== Bloc1s1 – Biogenesis of lysosome-related organelles complex 1 subunit 1 in Mus musculus ==

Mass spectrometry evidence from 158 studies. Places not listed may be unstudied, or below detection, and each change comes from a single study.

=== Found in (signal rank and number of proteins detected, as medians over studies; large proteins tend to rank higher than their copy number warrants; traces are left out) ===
kidney tubules: rank 1400 of 6600 (1 study)
peritoneal macrophages: rank 1800 of 6800 (1 study)
splenic red pulp macrophages: rank 1800 of 6400 (1 study)
pluripotent stem cells: rank 2500 of 7000 (1 study)
Hoxb8-derived macrophages: rank 2100 of 4300 (1 study)
cortex: rank 2600 of 6700 (1 study)
mast cells: rank 2600 of 6600 (1 study)
macrophages: rank 2400 of 5500 (2 studies, 2000 to 2900)
C2C12 myotubes: rank 2400 of 5300 (2 studies, 1900 to 2900)
lung fibroblasts: rank 2900 of 7100 (1 study)
peripheral nerve: rank 2000 of 2900 (1 study)
BV-2 cells: rank 3300 of 8100 (1 study)
cortical thymic epithelial cells: rank 2000 of 2900 (1 study)
peritoneal exudate cells: rank 2600 of 4700 (1 study)
lung neutrophils: rank 2300 of 3800 (1 study)
cortical neurons: rank 3100 of 6900 (3 studies, 3100 to 5100)
pancreatic cancer organoids: rank 2700 of 5100 (1 study)
intestinal epithelial cells: rank 3200 of 7300 (1 study)
glomerulus: rank 3000 of 6300 (3 studies, 2200 to 4100)
thymus: rank 3400 of 7900 (2 studies, 2100 to 4800)
B16 cells: rank 2900 of 5600 (1 study)
heart: rank 2700 of 4700 (6 studies, 500 to 4700)
alveolar macrophages: rank 2500 of 4000 (1 study)
heart left ventricle: rank 2600 of 4200 (1 study)
hepatoma cells: rank 3700 of 8600 (1 study)
dentate gyrus: rank 2800 of 4700 (1 study)
spinal cord stem cell cultures: rank 2800 of 4900 (1 study)
primary neurons: rank 3900 of 9200 (1 study)
bone marrow-derived macrophages: rank 3200 of 6200 (8 studies, middle half 2700 to 3400)
microglia: rank 3200 of 6100 (6 studies, 2000 to 4300)
peritoneal mast cells: rank 2800 of 4700 (1 study)
glomeruli: rank 4100 of 9700 (1 study)
fibroblasts: rank 3800 of 7900 (1 study)
hematopoietic progenitor cells: rank 3400 of 6600 (1 study)
dorsal root ganglion: rank 3500 of 6600 (2 studies, 1700 to 5200)
brain: rank 3700 of 7600 (9 studies, middle half 3200 to 4900)
primary hepatocytes: rank 3000 of 4900 (2 studies, 2800 to 3200)
cultured microglia: rank 3600 of 7000 (1 study)
CD4+ T cells: rank 3500 of 6600 (2 studies, 3000 to 4000)
hippocampus: rank 3600 of 6800 (3 studies, 2700 to 4400)
intestinal crypts: rank 2800 of 4100 (1 study)
Th17 cells: rank 3400 of 6000 (1 study)
testis: rank 3900 of 7800 (4 studies, 2800 to 7000)
subcutaneous white adipose tissue: rank 3800 of 7100 (2 studies, 3600 to 3900)
gonadal adipose tissue: rank 3600 of 6400 (1 study)
gonadal white adipocytes: rank 3900 of 7600 (1 study)
astrocytes: rank 3700 of 6800 (2 studies, 2900 to 4600)
cardiac outflow tract: rank 3600 of 6200 (1 study)
round spermatids: rank 3600 of 6100 (2 studies, 3500 to 3600)
lung: rank 4000 of 7700 (6 studies, 1200 to 6400)
embryonic stem cells: rank 3900 of 7200 (3 studies, 3700 to 5000)
γδT17 cells: rank 3600 of 6100 (1 study)
right ventricle: rank 3200 of 4900 (1 study)
hepatocytes: rank 3700 of 6600 (3 studies, 2400 to 4500)
skeletal muscle: rank 4000 of 7500 (2 studies)
B16-F10 cells: rank 4000 of 7400 (1 study)
embryonic fibroblasts: rank 3800 of 6700 (8 studies, middle half 2900 to 4400)
left ventricle: rank 3300 of 4900 (2 studies, 3200 to 3400)
embryo head: rank 4100 of 7400 (1 study)
liver: rank 3900 of 6500 (25 studies, middle half 3500 to 4300)
pancreas: rank 4200 of 7400 (2 studies, 4100 to 4300)
spermatocytes: rank 4100 of 7000 (1 study)
activated B cells: rank 4300 of 7800 (2 studies, 3800 to 4800)
intestine: rank 4300 of 7800 (2 studies, 3100 to 5600)
ovary: rank 4400 of 7900 (1 study)
pancreatic islets: rank 3900 of 5900 (1 study)
cerebral cortex: rank 4100 of 6600 (3 studies, 3600 to 5900)
spleen: rank 4600 of 8100 (7 studies, 1900 to 5400)
kidney: rank 4400 of 7400 (7 studies, 2500 to 6000)
sciatic nerve: rank 4200 of 6700 (4 studies, 2800 to 4800)
prefrontal cortex: rank 4000 of 6200 (1 study)
bone marrow inflammatory monocytes: rank 4300 of 6700 (1 study)
brain endothelial cells: rank 4400 of 7200 (1 study)
retina: rank 4600 of 7700 (1 study)
epididymal white adipose tissue: rank 4300 of 6700 (2 studies, 3900 to 4800)
striatum: rank 5000 of 8800 (1 study)
cerebellum: rank 4400 of 6800 (2 studies, 4200 to 4600)
T cells: rank 4600 of 7400 (1 study)
thalamus: rank 5000 of 8800 (1 study)
B cells: rank 4400 of 6800 (2 studies, 4100 to 4800)
colon: rank 5100 of 8800 (3 studies, 4300 to 5800)
MutuDC cells: rank 4400 of 6400 (1 study)
pancreatic cancer cells: rank 4700 of 7100 (1 study)
bone marrow: rank 4900 of 7600 (2 studies, 4300 to 5600)
forebrain: rank 4900 of 7600 (1 study)
CD8+ T cells: rank 4900 of 7300 (2 studies, 4500 to 5200)
spermatogonia: rank 5000 of 7300 (1 study)
Hepa 1-6 cells: rank 5300 of 7800 (1 study)
stomach: rank 5400 of 7700 (2 studies, 4900 to 5800)

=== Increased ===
heart tissue of mice; heterozygous Chchd10 mutant knock-in vs wild type: 1.4x (n=4)
livers of adult female mice after 24 h fasting; hepatocyte Tsc1 knockout with RagA GTP vs wild type: 1.7x (n=4)
cultured primary mouse mast cells; IgE and IL-4 vs untreated: 1.6x (n=4)
sciatic nerve of C57BL/6J mice; 14-week-old vs 4-week-old females: 1.7x (n=3)
spleen of C57BL/6J mice; 4 weeks vs 1 week of age: 1.5x (n=10)

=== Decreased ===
B cells purified from lymph nodes of adult C57BL/6 mice; anti-CD40 (40 h) vs naive: quantified only in naive (n=3)
membrane fraction of bone marrow cells from INR leukemic mice co-cultured with bone marrow endothelial cells; Compound 27 Elovl1 inhibitor (7 days) vs vehicle: 2.8x (n=3)
EpCAM+ colonic epithelial cells sorted from distal colon of C57BL/6 mice; wild-type C. rodentium-attached cells (6 dpi) vs uninfected: 1.6x (n=3)
EpCAM+ colonic epithelial cells sorted from distal colon of C57BL/6 mice; CRM12 C. rodentium-attached cells (6 dpi) vs uninfected: 1.7x (n=3)
kidney of 21-month-old male C57BL/6J mice; young plasma sEV injection vs PBS injection: 1.4x (n=4)
oocyte-like cells (mini-oocytes) induced in culture from mouse embryonic stem cells vs fully grown oocytes collected from ovaries of mice; 4F mini-oocytes (day 21) vs in vivo fully grown oocytes: 2.5x (n=3)

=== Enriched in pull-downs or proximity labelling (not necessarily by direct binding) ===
lysosome immunoprecipitates from liver of adult mice; LysoTag (L+) lysosome IP vs control (L-) IP: 170x (n=3)
anti-HA lysosome immunoprecipitates from mouse Neuro-2a neuroblastoma cells; TMEM192-3xHA anti-HA LysoIP vs untagged background, cells without human APOE: 160x (n=3)
anti-HA lysosome immunoprecipitates from mouse Neuro-2a neuroblastoma cells; TMEM192-3xHA anti-HA LysoIP vs untagged background, cells expressing human APOE4: 52x (n=3)

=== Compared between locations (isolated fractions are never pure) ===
Mus musculus; pDC vs cDC2: 3.5x higher (n=4)